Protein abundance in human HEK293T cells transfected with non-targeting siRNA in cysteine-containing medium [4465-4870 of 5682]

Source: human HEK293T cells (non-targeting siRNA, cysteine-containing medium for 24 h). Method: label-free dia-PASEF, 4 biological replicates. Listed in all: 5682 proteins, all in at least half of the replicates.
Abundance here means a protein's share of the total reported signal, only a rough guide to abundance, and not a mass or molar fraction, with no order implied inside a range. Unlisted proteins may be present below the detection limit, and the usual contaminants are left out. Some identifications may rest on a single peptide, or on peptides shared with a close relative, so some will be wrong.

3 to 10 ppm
Gene,Protein id,Name
AAAS,Q9NRG9,Aladin
ACAA2,P42765,"3-ketoacyl-CoA thiolase, mitochondrial"
ACTR6,Q9GZN1,Actin-related protein 6
ADA,P00813,Adenosine deaminase
ADAM10,O14672,Disintegrin and metalloproteinase domain-containing protein 10
AEBP2,Q6ZN18,Zinc finger protein AEBP2
AFF1,P51825,AF4/FMR2 family member 1
AFG2A,Q8NB90,ATPase family gene 2 protein homolog A
ANKRD28,O15084,Serine/threonine-protein phosphatase 6 regulatory ankyrin repeat subunit A
ANXA1,P04083,Annexin A1
AP1S2,P56377,AP-1 complex subunit sigma-2
AP2A2,O94973,AP-2 complex subunit alpha-2
ARHGAP1,Q07960,Rho GTPase-activating protein 1
ARHGEF11,O15085,Rho guanine nucleotide exchange factor 11
ARHGEF26,Q96DR7,Rho guanine nucleotide exchange factor 26
ARL14EP,Q8N8R7,ARL14 effector protein
ARL15,Q9NXU5,ADP-ribosylation factor-like protein 15
ARMC9,Q7Z3E5,LisH domain-containing protein ARMC9
ASCC3,Q8N3C0,Activating signal cointegrator 1 complex subunit 3
ATAD2,Q6PL18,ATPase family AAA domain-containing protein 2
ATAT1,Q5SQI0,Alpha-tubulin N-acetyltransferase 1
ATG5,Q9H1Y0,Autophagy protein 5
ATG7,O95352,Ubiquitin-like modifier-activating enzyme ATG7
ATL2,Q8NHH9,Atlastin-2
ATRIP,Q8WXE1,ATR-interacting protein
ATXN7L3,Q14CW9,Ataxin-7-like protein 3
BAP1,Q92560,Ubiquitin carboxyl-terminal hydrolase BAP1
BECN1,Q14457,Beclin-1
BEND3,Q5T5X7,BEN domain-containing protein 3
BET1,O15155,BET1 homolog
BLOC1S6,Q9UL45,Biogenesis of lysosome-related organelles complex 1 subunit 6
BRD9,Q9H8M2,Bromodomain-containing protein 9
BRIP1,Q9BX63,Fanconi anemia group J protein
BTAF1,O14981,TATA-binding protein-associated factor 172
CACNA2D1,P54289,Voltage-dependent calcium channel subunit alpha-2/delta-1
CADM4,Q8NFZ8,Cell adhesion molecule 4
CAVIN1,Q6NZI2,Caveolae-associated protein 1
CBLB,Q13191,E3 ubiquitin-protein ligase CBL-B
CBX6,O95503,Chromobox protein homolog 6
CBY1,Q9Y3M2,Protein chibby homolog 1
CCDC82,Q8N4S0,Coiled-coil domain-containing protein 82
CDC27,P30260,Cell division cycle protein 27 homolog
CDC45,O75419,Cell division control protein 45 homolog
CDC7,O00311,Cell division cycle 7-related protein kinase
CDKN1A,P38936,Cyclin-dependent kinase inhibitor 1
CENPK,Q9BS16,Centromere protein K
CEP112,Q8N8E3,Centrosomal protein of 112 kDa
CEP192,Q8TEP8,Centrosomal protein of 192 kDa
CEP41,Q9BYV8,Centrosomal protein of 41 kDa
CEP68,Q76N32,Centrosomal protein of 68 kDa
CEP78,Q5JTW2,Centrosomal protein of 78 kDa
CEP85L,Q5SZL2,Centrosomal protein of 85 kDa-like
CHEK2,O96017,Serine/threonine-protein kinase Chk2
CHID1,Q9BWS9,Chitinase domain-containing protein 1
CINP,Q9BW66,Cyclin-dependent kinase 2-interacting protein
CLASP1,Q7Z460,CLIP-associating protein 1
CNOT10,Q9H9A5,CCR4-NOT transcription complex subunit 10
CNOT8,Q9UFF9,CCR4-NOT transcription complex subunit 8
COG2,Q14746,Conserved oligomeric Golgi complex subunit 2
COG7,P83436,Conserved oligomeric Golgi complex subunit 7
COL6A1,P12109,Collagen alpha-1(VI) chain
CRELD1,Q96HD1,Protein disulfide isomerase CRELD1
CRNKL1,Q9BZJ0,Crooked neck-like protein 1
CST3,P01034,Cystatin-C
CXorf38,Q8TB03,Uncharacterized protein CXorf38
DARS2,Q6PI48,"Aspartate--tRNA ligase, mitochondrial"
DAZAP2,Q15038,DAZ-associated protein 2
DDHD1,Q8NEL9,Phospholipase DDHD1
DDX50,Q9BQ39,ATP-dependent RNA helicase DDX50
DDX51,Q8N8A6,ATP-dependent RNA helicase DDX51
DDX56,Q9NY93,Probable ATP-dependent RNA helicase DDX56
DEGS1,O15121,Sphingolipid delta(4)-desaturase DES1
DENND1A,Q8TEH3,DENN domain-containing protein 1A
DHPS,P49366,Deoxyhypusine synthase
DHRS7,Q9Y394,Dehydrogenase/reductase SDR family member 7
DIS3L2,Q8IYB7,DIS3-like exonuclease 2
DLG3,Q92796,Disks large homolog 3
DMAP1,Q9NPF5,DNA methyltransferase 1-associated protein 1
DNAJC13,O75165,DnaJ homolog subfamily C member 13
DNPEP,Q9ULA0,Aspartyl aminopeptidase
DOCK4,Q8N1I0,Dedicator of cytokinesis protein 4
DOT1L,Q8TEK3,"Histone-lysine N-methyltransferase, H3 lysine-79 specific"
DST,Q03001,Dystonin
DUS2,Q9NX74,tRNA-dihydrouridine(20) synthase [NAD(P)+]-like
DYNC2I1,Q8WVS4,Cytoplasmic dynein 2 intermediate chain 1
E4F1,Q66K89,Transcription factor E4F1
ECE1,P42892,Endothelin-converting enzyme 1
EGFL7,Q9UHF1,Epidermal growth factor-like protein 7
ELK1,P19419,ETS domain-containing protein Elk-1
ELMOD2,Q8IZ81,ELMO domain-containing protein 2
EMC2,Q15006,ER membrane protein complex subunit 2
EMC6,Q9BV81,ER membrane protein complex subunit 6
EML1,O00423,Echinoderm microtubule-associated protein-like 1
ENDOD1,O94919,Endonuclease domain-containing 1 protein
EPB41L1,Q9H4G0,Band 4.1-like protein 1
ERCC5,P28715,DNA excision repair protein ERCC-5
ERI1,Q8IV48,3'-5' exoribonuclease 1
ERMP1,Q7Z2K6,Endoplasmic reticulum metallopeptidase 1
EURL,Q9NYK6,Protein EURL homolog
EXOC1,Q9NV70,Exocyst complex component 1
EXOC4,Q96A65,Exocyst complex component 4
EXOC5,O00471,Exocyst complex component 5
FAHD1,Q6P587,"Oxaloacetate tautomerase FAHD1, mitochondrial"
FAM118B,Q9BPY3,Protein FAM118B
FAM171A2,A8MVW0,Protein FAM171A2
FAM222B,Q8WU58,Protein FAM222B
FBXL19,Q6PCT2,F-box/LRR-repeat protein 19
FIZ1,Q96SL8,Flt3-interacting zinc finger protein 1
FLVCR1,Q9Y5Y0,Choline/ethanolamine transporter FLVCR1
FNDC3A,Q9Y2H6,Fibronectin type-III domain-containing protein 3A
FOXJ2,Q9P0K8,Forkhead box protein J2
FSD1,Q9BTV5,Fibronectin type III and SPRY domain-containing protein 1
FTSJ1,Q9UET6,tRNA (cytidine(32)/guanosine(34)-2'-O)-methyltransferase
FYN,P06241,Tyrosine-protein kinase Fyn
GALNS,P34059,N-acetylgalactosamine-6-sulfatase
GALNT2,Q10471,Polypeptide N-acetylgalactosaminyltransferase 2
GAN,Q9H2C0,Gigaxonin
GEMIN4,P57678,Gem-associated protein 4
GGT7,Q9UJ14,Glutathione hydrolase 7
GLMP,Q8WWB7,Glycosylated lysosomal membrane protein
GMEB2,Q9UKD1,Glucocorticoid modulatory element-binding protein 2
GNAI1,P63096,Guanine nucleotide-binding protein G(i) subunit alpha-1
GNG4,P50150,Guanine nucleotide-binding protein G(I)/G(S)/G(O) subunit gamma-4
GOLGA7,Q7Z5G4,Golgin subfamily A member 7
GOLM2,Q6P4E1,Protein GOLM2
GPN3,Q9UHW5,GPN-loop GTPase 3
GPX1,P07203,Glutathione peroxidase 1
GPX4,P36969,Phospholipid hydroperoxide glutathione peroxidase GPX4
GSK3B,P49841,Glycogen synthase kinase-3 beta
GTF2H2/GTF2H2C,Q13888,General transcription factor IIH subunit 2
HAUS3,Q68CZ6,HAUS augmin-like complex subunit 3
HDAC4,P56524,Histone deacetylase 4
HDHD2,Q9H0R4,Haloacid dehalogenase-like hydrolase domain-containing protein 2
HIC2,Q96JB3,Hypermethylated in cancer 2 protein
HINT3,Q9NQE9,Adenosine 5'-monophosphoramidase HINT3
HLCS,P50747,Biotin--protein ligase
HLTF,Q14527,Helicase-like transcription factor
HMBOX1,Q6NT76,Homeobox-containing protein 1
HOMER2,Q9NSB8,Homer protein homolog 2
HOOK2,Q96ED9,Protein Hook homolog 2
HSPA2,P54652,Heat shock-related 70 kDa protein 2
IER3IP1,Q9Y5U9,Immediate early response 3-interacting protein 1
IFI27L2,Q9H2X8,Interferon alpha-inducible protein 27-like protein 2
IFIT5,Q13325,Interferon-induced protein with tetratricopeptide repeats 5
IGF1R,P08069,Insulin-like growth factor 1 receptor
IGSF3,O75054,Immunoglobulin superfamily member 3
IMPACT,Q9P2X3,Protein IMPACT
IRAK1,P51617,Interleukin-1 receptor-associated kinase 1
ISCA1,Q9BUE6,"Iron-sulfur cluster assembly 1 homolog, mitochondrial"
ISG20L2,Q9H9L3,Interferon-stimulated 20 kDa exonuclease-like 2
ISL2,Q96A47,Insulin gene enhancer protein ISL-2
IVD,P26440,"Isovaleryl-CoA dehydrogenase, mitochondrial"
JAGN1,Q8N5M9,Protein jagunal homolog 1
JMJD6,Q6NYC1,Bifunctional arginine demethylase and lysyl-hydroxylase JMJD6
JTB,O76095,Protein JTB
KAT5,Q92993,Histone acetyltransferase KAT5
KAT6B,Q8WYB5,Histone acetyltransferase KAT6B
KATNBL1,Q9H079,KATNB1-like protein 1
KCTD15,Q96SI1,BTB/POZ domain-containing protein KCTD15
KCTD17,Q8N5Z5,BTB/POZ domain-containing protein KCTD17
KDM2A,Q9Y2K7,Lysine-specific demethylase 2A
KDM6A,O15550,Lysine-specific demethylase 6A
KIF1B,O60333,Kinesin-like protein KIF1B
KIF7,Q2M1P5,Kinesin-like protein KIF7
KLF12,Q9Y4X4,Krueppel-like factor 12
KLF13,Q9Y2Y9,Krueppel-like factor 13
KMT2B,Q9UMN6,Histone-lysine N-methyltransferase 2B
LDB2/LDB1,O43679,LIM domain-binding protein 2
LDLR,P01130,Low-density lipoprotein receptor
LIMS1,P48059,LIM and senescent cell antigen-like-containing domain protein 1
LMOD1,P29536,Leiomodin-1
LMTK2,Q8IWU2,Serine/threonine-protein kinase LMTK2
LRRC41,Q15345,Leucine-rich repeat-containing protein 41
LSG1,Q9H089,Large subunit GTPase 1 homolog
LXN,Q9BS40,Latexin
LZTS3,O60299,Leucine zipper putative tumor suppressor 3
MAGI3,Q5TCQ9,"Membrane-associated guanylate kinase, WW and PDZ domain-containing protein 3"
MAP3K20,Q9NYL2,Mitogen-activated protein kinase kinase kinase 20
MAP3K3,Q99759,Mitogen-activated protein kinase kinase kinase 3
MAP4K4,O95819,Mitogen-activated protein kinase kinase kinase kinase 4
MAPK8,P45983,Mitogen-activated protein kinase 8
MAPKAPK3,Q16644,MAP kinase-activated protein kinase 3
MARK3,P27448,MAP/microtubule affinity-regulating kinase 3
MBIP,Q9NS73,MAP3K12-binding inhibitory protein 1
MCCC2,Q9HCC0,"Methylcrotonoyl-CoA carboxylase beta chain, mitochondrial"
MED23,Q9ULK4,Mediator of RNA polymerase II transcription subunit 23
MEF2D,Q14814,Myocyte-specific enhancer factor 2D
MEIS3P1,A6NDR6,Putative homeobox protein Meis3-like 1
MEN1,O00255,Menin
METTL16,Q86W50,RNA N(6)-adenosine-methyltransferase METTL16
MFAP3,P55082,Microfibril-associated glycoprotein 3
MMUT,P22033,"Methylmalonyl-CoA mutase, mitochondrial"
MOCS3,O95396,Adenylyltransferase and sulfurtransferase MOCS3
MORC2,Q9Y6X9,ATPase MORC2
MORN2,Q502X0,MORN repeat-containing protein 2
MRPL11,Q9Y3B7,Large ribosomal subunit protein uL11m
MRPL35,Q9NZE8,Large ribosomal subunit protein bL35m
MRPL9,Q9BYD2,Large ribosomal subunit protein bL9m
MRPS11,P82912,Small ribosomal subunit protein uS11m
MRPS22,P82650,Small ribosomal subunit protein mS22
MRPS25,P82663,Small ribosomal subunit protein mS25
MRPS27,Q92552,Small ribosomal subunit protein mS27
MRPS35,P82673,Small ribosomal subunit protein mS35
MTCL2,O94964,Microtubule cross-linking factor 2
MTHFS,P49914,5-formyltetrahydrofolate cyclo-ligase
MTMR1,Q13613,Phosphatidylinositol-3-phosphate phosphatase MTMR1
MTOR,P42345,Serine/threonine-protein kinase mTOR
MTRFR,Q9H3J6,Mitochondrial translation release factor in rescue
MYO9A,B2RTY4,Unconventional myosin-IXa
NAA20,P61599,N-alpha-acetyltransferase 20
NDUFA10,O95299,"NADH dehydrogenase [ubiquinone] 1 alpha subcomplex subunit 10, mitochondrial"
NDUFA13,Q9P0J0,NADH dehydrogenase [ubiquinone] 1 alpha subcomplex subunit 13
NDUFB7,P17568,NADH dehydrogenase [ubiquinone] 1 beta subcomplex subunit 7
NDUFB8,O95169,"NADH dehydrogenase [ubiquinone] 1 beta subcomplex subunit 8, mitochondrial"
NECTIN1,Q15223,Nectin-1
NECTIN3,Q9NQS3,Nectin-3
NEDD4L,Q96PU5,E3 ubiquitin-protein ligase NEDD4-like
NEU1,Q99519,Sialidase-1
NFKB1,P19838,Nuclear factor NF-kappa-B p105 subunit
NHSL1,Q5SYE7,NHS-like protein 1
NLN,Q9BYT8,"Neurolysin, mitochondrial"
NME3,Q13232,Nucleoside diphosphate kinase 3
NMT2,O60551,Glycylpeptide N-tetradecanoyltransferase 2
NSD3,Q9BZ95,Histone-lysine N-methyltransferase NSD3
NT5C2,P49902,Cytosolic purine 5'-nucleotidase
NUDT16,Q96DE0,U8 snoRNA-decapping enzyme
NUF2,Q9BZD4,Kinetochore protein Nuf2
ODR4,Q5SWX8,Protein odr-4 homolog
OSBPL9,Q96SU4,Oxysterol-binding protein-related protein 9
OVCA2,Q8WZ82,Esterase OVCA2
PANK4,Q9NVE7,4'-phosphopantetheine phosphatase
PAPOLG,Q9BWT3,Poly(A) polymerase gamma
PAPSS2,O95340,Bifunctional 3'-phosphoadenosine 5'-phosphosulfate synthase 2
PARVA,Q9NVD7,Alpha-parvin
PAXIP1,Q6ZW49,PAX-interacting protein 1
PCK2,Q16822,"Phosphoenolpyruvate carboxykinase [GTP], mitochondrial"
PCYT2,Q99447,Ethanolamine-phosphate cytidylyltransferase
PDCD2,Q16342,Programmed cell death protein 2
PDE6D,O43924,"Retinal rod rhodopsin-sensitive cGMP 3',5'-cyclic phosphodiesterase subunit delta"
PHLDB2,Q86SQ0,Pleckstrin homology-like domain family B member 2
PIGBOS1,A0A0B4J2F0,Protein PIGBOS1
PKP2,Q99959,Plakophilin-2
PLEKHA1,Q9HB21,Pleckstrin homology domain-containing family A member 1
PLEKHA8P1/PLEKHA8,O95397,Putative protein PLEKHA9
PMS2CL,Q68D20,Protein PMS2CL
POLR1F,Q3B726,DNA-directed RNA polymerase I subunit RPA43
POLR3C,Q9BUI4,DNA-directed RNA polymerase III subunit RPC3
POR,P16435,NADPH--cytochrome P450 reductase
PPCDC,Q96CD2,Phosphopantothenoylcysteine decarboxylase
PPCS,Q9HAB8,Phosphopantothenate--cysteine ligase
PPT2,Q9UMR5,Lysosomal thioesterase PPT2
PRKAA2,P54646,5'-AMP-activated protein kinase catalytic subunit alpha-2
PRKAR2B,P31323,cAMP-dependent protein kinase type II-beta regulatory subunit
PRKCI,P41743,Protein kinase C iota type
PRPF18,Q99633,Pre-mRNA-splicing factor 18
PRR36,Q9H6K5,Proline-rich protein 36
PRXL2A,Q9BRX8,Peroxiredoxin-like 2A
PWWP2A,Q96N64,PWWP domain-containing protein 2A
QTRT1,Q9BXR0,Queuine tRNA-ribosyltransferase catalytic subunit 1
R3HDM2,Q9Y2K5,R3H domain-containing protein 2
RAB23,Q9ULC3,Ras-related protein Rab-23
RAB31/RAB22A,Q13636,Ras-related protein Rab-31
RAB5B,P61020,Ras-related protein Rab-5B
RAD51C,O43502,DNA repair protein RAD51 homolog 3
RAD54L2,Q9Y4B4,Helicase ARIP4
RALBP1,Q15311,RalA-binding protein 1
RAP2B,P61225,Ras-related protein Rap-2b
RB1CC1,Q8TDY2,RB1-inducible coiled-coil protein 1
RCOR3,Q9P2K3,REST corepressor 3
REPIN1,Q9BWE0,DNA-binding protein REPIN1
RFX7,Q2KHR2,DNA-binding protein RFX7
RGCC,Q9H4X1,Regulator of cell cycle RGCC
RIOX2,Q8IUF8,Ribosomal oxygenase 2
RLF,Q13129,Zinc finger protein Rlf
RMND5A,Q9H871,E3 ubiquitin-protein transferase RMND5A
RNF187,Q5TA31,E3 ubiquitin-protein ligase RNF187
ROR2/ROR1,Q01974,Tyrosine-protein kinase transmembrane receptor ROR2
RPF2,Q9H7B2,Ribosome production factor 2 homolog
RPL22L1,Q6P5R6,Ribosomal protein eL22-like
SACM1L,Q9NTJ5,Phosphatidylinositol-3-phosphatase SAC1
SAV1,Q9H4B6,Protein salvador homolog 1
SCAPER,Q9BY12,S phase cyclin A-associated protein in the endoplasmic reticulum
SCCPDH,Q8NBX0,Saccharopine dehydrogenase-like oxidoreductase
SCRN2,Q96FV2,Secernin-2
SEC24A,O95486,Protein transport protein Sec24A
SELENBP1,Q13228,Methanethiol oxidase
SENP1,Q9P0U3,Sentrin-specific protease 1
SETD1A,O15047,Histone-lysine N-methyltransferase SETD1A
SEZ6L2,Q6UXD5,Seizure 6-like protein 2
SGF29,Q96ES7,SAGA-associated factor 29
SGO1,Q5FBB7,Shugoshin 1
SGO2,Q562F6,Shugoshin 2
SH3BP5L,Q7L8J4,SH3 domain-binding protein 5-like
SH3GL3,Q99963,Endophilin-A3
SH3PXD2A,Q5TCZ1,SH3 and PX domain-containing protein 2A
SHARPIN,Q9H0F6,Sharpin
SHROOM1,Q2M3G4,Protein Shroom1
SIK2,Q9H0K1,Serine/threonine-protein kinase SIK2
SIPA1L3,O60292,Signal-induced proliferation-associated 1-like protein 3
SKIC3,Q6PGP7,Superkiller complex protein 3
SLC19A1,P41440,Reduced folate transporter
SLC25A11,Q02978,Mitochondrial 2-oxoglutarate/malate carrier protein
SLC25A13,Q9UJS0,"Electrogenic aspartate/glutamate antiporter SLC25A13, mitochondrial"
SLC25A4,P12235,ADP/ATP translocase 1
SLC30A1,Q9Y6M5,Proton-coupled zinc antiporter SLC30A1
SLC4A7,Q9Y6M7,Sodium bicarbonate cotransporter 3
SLC9A6,Q92581,Sodium/hydrogen exchanger 6
SLITRK5,O94991,SLIT and NTRK-like protein 5
SMARCA2,P51531,SWI/SNF-related matrix-associated actin-dependent regulator of chromatin subfamily A member 2
SMG8,Q8ND04,Nonsense-mediated mRNA decay factor SMG8
SMIM12,Q96EX1,Small integral membrane protein 12
SMTN,P53814,Smoothelin
SOX12,O15370,Transcription factor SOX-12
SPAST,Q9UBP0,Spastin
SPATA33,Q96N06,Spermatogenesis-associated protein 33
SPC25,Q9HBM1,Kinetochore protein Spc25
SPTLC1,O15269,Serine palmitoyltransferase 1
SSBP3,Q9BWW4,Single-stranded DNA-binding protein 3
STK33,Q9BYT3,Serine/threonine-protein kinase 33
STOM,P27105,Stomatin
STX5,Q13190,Syntaxin-5
STXBP1,P61764,Syntaxin-binding protein 1
SUSD5,O60279,Sushi domain-containing protein 5
SYNJ2,O15056,Synaptojanin-2
TAB3,Q8N5C8,TGF-beta-activated kinase 1 and MAP3K7-binding protein 3
TANC2,Q9HCD6,Protein TANC2
TATDN2,Q93075,3'-5' RNA nuclease TATDN2
TAX1BP1,Q86VP1,Tax1-binding protein 1
TBC1D12,O60347,TBC1 domain family member 12
TBC1D9B,Q66K14,TBC1 domain family member 9B
TCAF1,Q9Y4C2,TRPM8 channel-associated factor 1
TDP2,O95551,Tyrosyl-DNA phosphodiesterase 2
TENM3,Q9P273,Teneurin-3
TGFBR3,Q03167,Transforming growth factor beta receptor type 3
THAP12,O43422,52 kDa repressor of the inhibitor of the protein kinase
THOC5,Q13769,THO complex subunit 5
THOC6,Q86W42,THO complex subunit 6
THUMPD3,Q9BV44,tRNA (guanine(6)-N(2))-methyltransferase THUMP3
TIMM29,Q9BSF4,Mitochondrial import inner membrane translocase subunit Tim29
TIMP2,P16035,Metalloproteinase inhibitor 2
TMED7,Q9Y3B3,Transmembrane emp24 domain-containing protein 7
TMEM106B,Q9NUM4,Transmembrane protein 106B
TMEM237,Q96Q45,Transmembrane protein 237
TMX2,Q9Y320,Thioredoxin-related transmembrane protein 2
TOM1L1,O75674,TOM1-like protein 1
TOPORS,Q9NS56,E3 ubiquitin-protein ligase Topors
TPBG,Q13641,Trophoblast glycoprotein
TPMT,P51580,Thiopurine S-methyltransferase
TRAPPC1,Q9Y5R8,Trafficking protein particle complex subunit 1
TRAPPC2L,Q9UL33,Trafficking protein particle complex subunit 2-like protein
TRIM47,Q96LD4,E3 ubiquitin-protein ligase TRIM47
TRIM9,Q9C026,E3 ubiquitin-protein ligase TRIM9
TRIQK,Q629K1,Triple QxxK/R motif-containing protein
TRMT2A,Q8IZ69,tRNA (uracil-5-)-methyltransferase homolog A
TST,Q16762,Thiosulfate sulfurtransferase
TTC5,Q8N0Z6,Tetratricopeptide repeat protein 5
TTI2,Q6NXR4,TELO2-interacting protein 2
TUBB3,Q13509,Tubulin beta-3 chain
TUBGCP6,Q96RT7,Gamma-tubulin complex component 6
TUSC1,Q2TAM9,Tumor suppressor candidate gene 1 protein
UBAC2,Q8NBM4,Ubiquitin-associated domain-containing protein 2
UBE2H,P62256,Ubiquitin-conjugating enzyme E2 H
UBN2,Q6ZU65,Ubinuclein-2
UHRF2,Q96PU4,E3 ubiquitin-protein ligase UHRF2
ULBP2,Q9BZM5,UL16-binding protein 2
USP3,Q9Y6I4,Ubiquitin carboxyl-terminal hydrolase 3
USP48,Q86UV5,Ubiquitin carboxyl-terminal hydrolase 48
VAC14,Q08AM6,Protein VAC14 homolog
VPS18,Q9P253,Vacuolar protein sorting-associated protein 18 homolog
VPS36,Q86VN1,Vacuolar protein-sorting-associated protein 36
VPS37A,Q8NEZ2,Vacuolar protein sorting-associated protein 37A
VPS4B,O75351,Vacuolar protein sorting-associated protein 4B
WDR3,Q9UNX4,WD repeat-containing protein 3
WDR37,Q9Y2I8,WD repeat-containing protein 37
WDR6,Q9NNW5,tRNA (34-2'-O)-methyltransferase regulator WDR6
WDR91,A4D1P6,WD repeat-containing protein 91
XPA,P23025,DNA repair protein complementing XP-A cells
XPC,Q01831,DNA repair protein complementing XP-C cells
XPO7,Q9UIA9,Exportin-7
YIPF5,Q969M3,Protein YIPF5
YME1L1,Q96TA2,ATP-dependent zinc metalloprotease YME1L1
YPEL5,P62699,Protein yippee-like 5
YY1AP1,Q9H869,YY1-associated protein 1
ZBED3,Q96IU2,Zinc finger BED domain-containing protein 3
ZBTB11,O95625,Zinc finger and BTB domain-containing protein 11
ZBTB14,O43829,Zinc finger and BTB domain-containing protein 14
ZBTB7A,O95365,Zinc finger and BTB domain-containing protein 7A
ZC3H7B,Q9UGR2,Zinc finger CCCH domain-containing protein 7B
ZCCHC17,Q9NP64,Zinc finger CCHC domain-containing protein 17
ZFHX4,Q86UP3,Zinc finger homeobox protein 4
ZFPL1,O95159,Zinc finger protein-like 1
ZFYVE9,O95405,Zinc finger FYVE domain-containing protein 9
ZHX1,Q9UKY1,Zinc fingers and homeoboxes protein 1
ZKSCAN4,Q969J2,Zinc finger protein with KRAB and SCAN domains 4
ZMIZ2,Q8NF64,Zinc finger MIZ domain-containing protein 2
ZNF239,Q16600,Zinc finger protein 239
ZNF316,A6NFI3,Zinc finger protein 316
ZNF362,Q5T0B9,Zinc finger protein 362
ZNF444,Q8N0Y2,Zinc finger protein 444
ZNF511,Q8NB15,Zinc finger protein 511
ZNF524,Q96C55,Zinc finger protein 524
ZNF70,Q9UC06,Zinc finger protein 70
ZNF711,Q9Y462,Zinc finger protein 711
ZNF738,Q8NE65,Zinc finger protein 738
ZNRF2,Q8NHG8,E3 ubiquitin-protein ligase ZNRF2
ZSCAN26,Q16670,Zinc finger and SCAN domain-containing protein 26